**AP1G1 – AP-1 complex subunit gamma in Macaca fascicularis [A0A2K5WK22]**

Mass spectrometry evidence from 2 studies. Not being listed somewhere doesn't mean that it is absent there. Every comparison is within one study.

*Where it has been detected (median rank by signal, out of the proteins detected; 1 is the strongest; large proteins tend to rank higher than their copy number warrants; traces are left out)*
  cerebral cortex — rank 1400 of 5300 (1 study)
  spinal cord — rank 1500 of 5200 (1 study)

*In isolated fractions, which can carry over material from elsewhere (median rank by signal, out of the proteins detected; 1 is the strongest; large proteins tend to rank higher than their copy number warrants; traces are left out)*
  cerebral cortex, synaptosomes — rank 2300 of 7900 (1 study)